== Pseudomonas aeruginosa PA0467 (GST N-terminal domain-containing protein) ==

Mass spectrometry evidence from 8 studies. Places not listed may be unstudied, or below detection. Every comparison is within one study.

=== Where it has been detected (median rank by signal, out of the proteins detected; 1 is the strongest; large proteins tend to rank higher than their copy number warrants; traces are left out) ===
- cultured cells: #1700 of 3800 (5 studies, 1300 to 1900)
- cultured cells (Pseudomonas aeruginosa with Pseudomonas phage WCHPA-P1): #1800 of 3400 (1 study)
- cultured cells (Pseudomonas aeruginosa with Pseudomonas phage phiKZ): #1800 of 2700 (1 study)

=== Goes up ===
- carbenicillin (4 h) vs untreated 4 h control [Pseudomonas aeruginosa clinical isolate LESB58 grown in cation-adjusted Mueller-Hinton broth]: 1.5× (n=4)

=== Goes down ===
- oxaborole-resistant mutant 10 vs wild type [Pseudomonas aeruginosa cultured in LB medium to early stationary phase]: 1.6× (n=4)
- oxaborole-resistant mutant 11 vs wild type [Pseudomonas aeruginosa cultured in LB medium to early stationary phase]: 1.6× (n=4)

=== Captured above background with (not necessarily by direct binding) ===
- heme probe IW39 vs DMSO, cells grown in minimal medium [probe-labelled, biotin-enriched proteins from Pseudomonas aeruginosa PAO1 cells]: 4.8× (n=4)